== C4B63_87g15 (Putative Golgi/lysosome glycoprotein 1) in Trypanosoma cruzi ==

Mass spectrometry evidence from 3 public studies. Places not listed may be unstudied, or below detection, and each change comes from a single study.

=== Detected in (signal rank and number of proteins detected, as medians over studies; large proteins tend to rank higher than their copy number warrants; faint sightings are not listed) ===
cultured cells (Trypanosoma cruzi with Rattus norvegicus) — #190 of 3100 (1 study)
trypomastigotes — #510 of 2300 (1 study)
cultured cells — #1100 of 3200 (1 study)

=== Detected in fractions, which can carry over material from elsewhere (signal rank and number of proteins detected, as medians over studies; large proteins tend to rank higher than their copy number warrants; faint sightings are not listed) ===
cultured cells, soluble fraction — #340 of 2000 (1 study)

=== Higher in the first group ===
metacyclic trypomastigotes vs epimastigotes — Trypanosoma cruzi Sylvio X10 metacyclic trypomastigotes purified from culture vs Trypanosoma cruzi Sylvio X10 epimastigotes from axenic culture — 1.6x (n=4)
amastigotes vs epimastigotes — Trypanosoma cruzi Sylvio X10 amastigotes purified from infected H9-C2 cardiomyocyte cultures vs Trypanosoma cruzi Sylvio X10 epimastigotes from axenic culture — 4.8x (n=4)